## Homo sapiens PNKD Probable thioesterase PNKD [Q8N490] (entries 1 to 157 of 315)

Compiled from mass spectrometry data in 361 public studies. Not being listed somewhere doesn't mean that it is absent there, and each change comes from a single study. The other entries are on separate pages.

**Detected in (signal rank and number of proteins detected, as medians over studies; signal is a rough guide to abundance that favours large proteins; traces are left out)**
- PEO1 cells — no. 660 of 6300 (1 study)
- platelets — no. 1000 of 3500 (4 studies, 960 to 1700)
- right atrial appendage — no. 1200 of 3900 (1 study)
- skeletal muscle fibers — no. 1100 of 2400 (1 study)
- bronchial epithelial cells — no. 1400 of 3700 (1 study)
- blood platelets — no. 1200 of 2600 (4 studies, 1000 to 2000)
- interventricular septum — no. 1700 of 5400 (1 study)
- monocyte-derived macrophages — no. 1900 of 5700 (7 studies, 1100 to 3700)
- primary hepatocytes — no. 1900 of 5400 (2 studies, 1700 to 2100)
- microglia — no. 2200 of 7200 (1 study)
- intestinal organoid monolayers (Homo sapiens with microbial community) — no. 2100 of 6300 (1 study)
- left atrial appendage — no. 1300 of 2200 (1 study)
- prostate cancer organoids — no. 2400 of 7100 (1 study)
- HPAF-II cells — no. 1300 of 1900 (1 study)
- leukemic stem/progenitor cells — no. 2600 of 7800 (1 study)
- MDA-MB-435 cells — no. 1400 of 2000 (1 study)
- hepatocytes — no. 1900 of 4100 (7 studies, 1600 to 2200)
- OV231 cells — no. 2600 of 7200 (1 study)
- liver — no. 2100 of 4900 (13 studies, middle half 1700 to 2300)
- liver spheroids — no. 2400 of 5900 (1 study)
- soleus muscle — no. 2400 of 5800 (1 study)
- neural stem cells — no. 2900 of 8400 (2 studies, 1800 to 3900)
- Merkel cell carcinoma xenograft tumor (Homo sapiens with Mus musculus) — no. 3200 of 11000 (1 study)
- hepatocyte spheroids — no. 1900 of 3700 (1 study)
- AML blasts — no. 2400 of 5800 (2 studies, 2200 to 2500)
- cardiac organoids — no. 2000 of 3900 (1 study)
- dermal fibroblasts — no. 2400 of 5800 (3 studies, 1800 to 5800)
- skeletal muscle — no. 1900 of 3400 (2 studies, 1600 to 2100)
- mobilized peripheral blood CD34+ cells — no. 2900 of 8300 (1 study)
- iPSC-derived neurons — no. 2900 of 8100 (3 studies, 2200 to 4900)
- THP-1 macrophages — no. 2400 of 5500 (4 studies, 1600 to 3200)
- 2-cell embryo — no. 2600 of 6100 (1 study)
- left ventricle — no. 2400 of 5000 (5 studies, 1300 to 4300)
- macrophages — no. 2100 of 3900 (1 study)
- AML cells — no. 2500 of 5400 (2 studies, 2100 to 2800)
- liver metastasis — no. 2800 of 7000 (1 study)
- T-REx-293 cells — no. 3200 of 8900 (1 study)
- pancreas — no. 2700 of 6200 (1 study)
- peripheral blood leukocytes — no. 2200 of 4100 (1 study)
- A375R cells — no. 2600 of 5600 (1 study)
- monocytes — no. 1800 of 2800 (1 study)
- SK-N-BE(2) cells — no. 3100 of 7600 (1 study)
- cerebral organoids — no. 2900 of 6500 (2 studies, 2500 to 3300)
- monocytes (Homo sapiens with Zika virus) — no. 1900 of 2800 (1 study)
- CA1 region of hippocampus — no. 2600 of 5300 (1 study)
- acute myeloid leukemia cells — no. 2400 of 4300 (1 study)
- granulosa cells — no. 2800 of 5700 (1 study)
- iPSC-derived macrophages — no. 3200 of 7200 (2 studies, 2700 to 3600)
- iPSC-derived cardiomyocytes — no. 3000 of 6500 (3 studies, 2200 to 3900)
- mature monocyte-derived dendritic cells (Homo sapiens with human herpesvirus 1) — no. 2300 of 3800 (1 study)
- ME-1 cells — no. 2900 of 5800 (1 study)
- proximal tubular epithelial cells — no. 3000 of 6400 (1 study)
- Jurkat cells — no. 3300 of 7500 (5 studies, 2300 to 4400)
- AC16 cells — no. 3100 of 6500 (2 studies, 2800 to 3400)
- Huh7 cells — no. 3300 of 7400 (7 studies, 330 to 5400)
- colon cancer cells — no. 3000 of 6100 (1 study)
- intestinal epithelial cell monolayers — no. 2900 of 5500 (1 study)
- monocyte-derived mature dendritic cells (Homo sapiens with Human alphaherpesvirus 1) — no. 2500 of 3900 (1 study)
- mature monocyte-derived dendritic cells (Homo sapiens with human herpesvirus 2) — no. 2400 of 3800 (1 study)
- HepG2 cells — no. 3500 of 7700 (13 studies, middle half 3000 to 4100)
- OVCAR-3 cells — no. 3700 of 8700 (2 studies, 1100 to 6200)
- HEL cells — no. 3000 of 5500 (1 study)
- monocyte-derived mature dendritic cells (Homo sapiens with Human alphaherpesvirus 2) — no. 2500 of 3900 (1 study)
- mature monocyte-derived dendritic cells — no. 2500 of 3800 (1 study)
- BLM cells — no. 3500 of 7700 (1 study)
- germinal vesicle oocytes — no. 3100 of 6000 (1 study)
- endometrium — no. 2500 of 4000 (1 study)
- monocyte-derived mature dendritic cells — no. 2500 of 3900 (1 study)
- NCI-H1975 cells — no. 3600 of 7900 (1 study)
- SUM159PT cells — no. 3000 of 5500 (1 study)
- heart left ventricle — no. 3400 of 6800 (2 studies, 2600 to 4100)
- temporal cortex — no. 3000 of 5300 (1 study)
- LPS141 cells — no. 3700 of 8200 (1 study)
- CD34+ bone marrow cells — no. 2600 of 4100 (1 study)
- NB4 cells — no. 3200 of 6000 (1 study)
- adrenal gland — no. 3400 of 6900 (2 studies, 2700 to 4200)
- KM12C cells — no. 3400 of 6800 (1 study)
- SK-MEL-147 cells — no. 3700 of 8000 (1 study)
- patient-derived tumoroids — no. 3400 of 6600 (1 study)
- MD55A3 cells — no. 3700 of 7700 (1 study)
- MDA-MB-231 cells — no. 3500 of 7000 (4 studies, 2400 to 4800)
- lung — no. 4200 of 9800 (2 studies, 3600 to 4800)
- peripheral blood leukemia cells — no. 3200 of 5600 (3 studies, 2800 to 3400)
- peripheral blood mononuclear cells — no. 3400 of 6300 (3 studies, 1800 to 4100)
- rectal cancer — no. 2700 of 4000 (1 study)
- Hep3B2.1-7 cells — no. 3500 of 6600 (1 study)
- MV4-11 cells — no. 3900 of 8400 (2 studies, 2100 to 5800)
- HL-60 cells — no. 3200 of 5700 (1 study)
- intermediate monocytes — no. 2800 of 4100 (1 study)
- peripheral blood AML blasts — no. 3200 of 5500 (1 study)
- HEK293T cells — no. 3900 of 8100 (7 studies, 410 to 5000)
- MM1 cells — no. 3500 of 6400 (4 studies, 2500 to 4700)
- colon organoids — no. 3800 of 7500 (1 study)
- KG-1 cells — no. 3400 of 6000 (1 study)
- OV81.2 cells — no. 3700 of 7200 (1 study)
- SEM cells — no. 4000 of 8100 (1 study)
- colorectal adenoma — no. 3500 of 6300 (2 studies, 3400 to 3500)
- HEL92.1.7 cells — no. 3400 of 5800 (1 study)
- tonsil — no. 3100 of 5000 (1 study)
- MCF-7 cells — no. 3800 of 7200 (11 studies, middle half 3000 to 4400)
- SW1463 cells — no. 4100 of 8600 (1 study)
- MCF10A cells — no. 3600 of 6800 (2 studies, 2600 to 4700)
- ERα-CALUX cells — no. 3100 of 4700 (1 study)
- colon mucosa — no. 3000 of 4600 (2 studies, 2800 to 3300)
- BT-20 cells — no. 4000 of 8100 (1 study)
- sperm — no. 3700 of 6800 (2 studies, 2800 to 4500)
- jejunal enterocytes — no. 3500 of 6200 (1 study)
- SK-MEL-2 cells — no. 4000 of 8000 (1 study)
- Mast97 cells — no. 4200 of 8700 (1 study)
- AsPC-1 cells — no. 3700 of 6700 (1 study)
- hippocampus — no. 3300 of 5300 (1 study)
- enteroids — no. 3600 of 6300 (1 study)
- SK-MEL-28 cells — no. 4700 of 11000 (1 study)
- right atrium — no. 3300 of 5200 (2 studies)
- MAST109 cells — no. 4300 of 8700 (1 study)
- HCT116 cells — no. 3900 of 7300 (12 studies, middle half 2400 to 5000)
- ovarian tumor — no. 3900 of 7300 (3 studies, 3500 to 4600)
- GAMG cells — no. 3900 of 7000 (2 studies, 2900 to 4900)
- iPSC-derived microglia — no. 3700 of 6500 (3 studies, 1300 to 4200)
- Hs 578T cells — no. 3500 of 5800 (1 study)
- OCI-AML5 cells — no. 3600 of 5900 (1 study)
- HT-1080 cells — no. 3300 of 5000 (3 studies, 1300 to 5400)
- TEX cells — no. 3800 of 6800 (1 study)
- HEK293 cells — no. 4100 of 7600 (18 studies, middle half 3000 to 5000)
- kidney — no. 3500 of 5400 (2 studies, 3000 to 4000)
- MDA-MB-468 cells — no. 4400 of 8800 (2 studies, 4300 to 4500)
- LNCaP cells — no. 3800 of 6400 (4 studies, 1500 to 4200)
- LS1034 cells — no. 4200 of 7900 (1 study)
- left atrium — no. 3400 of 5300 (1 study)
- SaOS-2 cells — no. 4000 of 7000 (1 study)
- gastric cancer cell lines — no. 4100 of 7500 (1 study)
- U2OS cells — no. 4000 of 7100 (2 studies, 2200 to 5800)
- Caco-2 cells (Homo sapiens with Severe acute respiratory syndrome coronavirus 2) — no. 3500 of 5200 (1 study)
- VL-17A cells — no. 3800 of 6100 (1 study)
- melanoma — no. 4100 of 7300 (1 study)
- A549 cells (Homo sapiens with Influenza A virus) — no. 4500 of 8800 (2 studies, 4000 to 5100)
- THP-1 cells — no. 3800 of 6100 (3 studies, 3500 to 4300)
- endothelial colony forming cells — no. 4500 of 8300 (1 study)
- breast tumor — no. 4000 of 6700 (1 study)
- differentiated neural progenitor cells — no. 3800 of 5900 (1 study)
- K562 cells — no. 4200 of 7200 (6 studies, 490 to 5100)
- cultured cancer cells — no. 4600 of 8300 (1 study)
- ML-2 cells — no. 3800 of 5800 (1 study)
- UT-7 cells — no. 3800 of 5900 (1 study)
- A549 cells — no. 4500 of 8100 (7 studies, 1600 to 6200)
- A431 cells — no. 4500 of 7900 (1 study)
- kidney tubulointerstitium — no. 4200 of 6800 (1 study)
- PLB-985 cells — no. 3900 of 5900 (1 study)
- KCNR cells — no. 4800 of 8700 (1 study)
- KM12SM cells — no. 4200 of 6700 (1 study)
- colorectal tumor — no. 5100 of 10000 (1 study)
- iPSC-derived astrocytes — no. 4200 of 6900 (2 studies, 3700 to 4800)
- U-87 MG cells — no. 4400 of 7400 (1 study)
- SH-SY5Y cells — no. 4700 of 8400 (5 studies, 3200 to 4900)
- colon goblet cells — no. 4200 of 6800 (1 study)
- PL-21 cells — no. 3900 of 5700 (1 study)
- U1 cells (Homo sapiens with Human immunodeficiency virus 1) — no. 4200 of 6400 (1 study)